Title: A-factor-processing enzyme (STE23), Saccharomyces cerevisiae

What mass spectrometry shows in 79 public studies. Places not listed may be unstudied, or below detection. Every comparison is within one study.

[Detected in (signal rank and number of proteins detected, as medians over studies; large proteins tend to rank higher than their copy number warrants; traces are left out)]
* cultured cells	#1000 of 3200 (71 studies, middle half 790 to 1300)
* meiotic cells	#1200 of 2600 (1 study)
* colonies	#1200 of 2500 (1 study)

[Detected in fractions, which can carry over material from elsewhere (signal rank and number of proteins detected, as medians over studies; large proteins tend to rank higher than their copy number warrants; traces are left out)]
* cultured cells, insoluble fraction	#120 of 620 (1 study)
* cultured cells, soluble fraction	#610 of 2700 (1 study)
* cultured cells, chromatin	#880 of 4600 (1 study)
* cultured cells, nucleus	#1000 of 3400 (1 study)

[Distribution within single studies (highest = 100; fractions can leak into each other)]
* fractions of cultured cells: whole 100, crude membranes 37, ER membranes, Rtn1 immunoisolation 31, carbonate-washed membranes 25

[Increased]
* Saccharomyces cerevisiae cells | 42 °C for 60 min vs 25 °C, Hsf1-depleted Msn2/4-deleted cells | 3.5-fold (n=3)
* Saccharomyces cerevisiae cells | 37 °C for 60 min vs 25 °C, Hsf1-depleted Msn2/4-deleted cells | 2.1-fold (n=3)
* Saccharomyces cerevisiae anchor-away strain cells | 42 °C for 30 min vs 25 °C, control strain | 2.8-fold (n=3)
* Saccharomyces cerevisiae anchor-away strain cells | 42 °C for 30 min vs 25 °C, Hsf1-depleted Msn2/4-deleted cells | 3.9-fold (n=3)

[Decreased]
* soluble fraction of Saccharomyces cerevisiae cultures | 42 °C for 30 min vs 25 °C | 1.7-fold (n=6)
* soluble fraction of Saccharomyces cerevisiae cultures | 46 °C for 10 min vs 25 °C | 7.1-fold (n=3)
* Saccharomyces cerevisiae cells | 42 °C for 60 min vs 25 °C, wild type | 2.9-fold (n=3)
* mitochondria isolated from Saccharomyces cerevisiae YPH499 cells | 37 °C vs 23 °C in wild type | 2-fold (n=4)

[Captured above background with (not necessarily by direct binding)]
* IgG-Sepharose affinity purifications from oleate-grown Saccharomyces cerevisiae cells | Pex18-TPA pull-down vs untagged control pull-down | 97-fold (n=3)
* anti-GFP pull-downs from meiotic Saccharomyces cerevisiae SK1 cells arrested at metaphase I (Cdc20 depleted) 8 h in sporulation medium | Ama1-GFP pull-down vs Esp1-GFP pull-down | 32-fold (n=3)
* anti-GFP pull-downs from meiotic Saccharomyces cerevisiae SK1 cells arrested at metaphase I (Cdc20 depleted) 8 h in sporulation medium | Ama1-GFP pull-down in spo13Δ cells vs Esp1-GFP pull-down | 63-fold (n=3)

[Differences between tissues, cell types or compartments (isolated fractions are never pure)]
* Saccharomyces cerevisiae cells expressing Elo3 bait grown in SCD complete medium | Elo3-isolated ER membranes vs whole cell lysate | 1.9-fold lower (n=3)
* Saccharomyces cerevisiae cells expressing Rtn1 bait grown in SCD complete medium | Rtn1-isolated ER membranes vs whole cell lysate | 2.1-fold lower (n=3)